== Vitis vinifera Alpha-galactosidase (VIT_10s0071g01100) ==

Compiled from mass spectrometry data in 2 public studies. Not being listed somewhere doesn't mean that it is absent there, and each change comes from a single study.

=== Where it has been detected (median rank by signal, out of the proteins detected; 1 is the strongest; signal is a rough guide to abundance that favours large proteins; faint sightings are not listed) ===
- leaf petiole; #1000 of 3900 (1 study)
- leaf petiole (Vitis vinifera with Grapevine red blotch virus); #1500 of 4000 (1 study)
- berry mesocarp; #860 of 1400 (1 study)

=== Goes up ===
- veraison vs pre-veraison [berry mesocarp of Niagara Rosada grapevine]: 2.1-fold (n=3)
- post-veraison vs pre-veraison [berry mesocarp of Niagara Rosada grapevine]: 2.6-fold (n=3)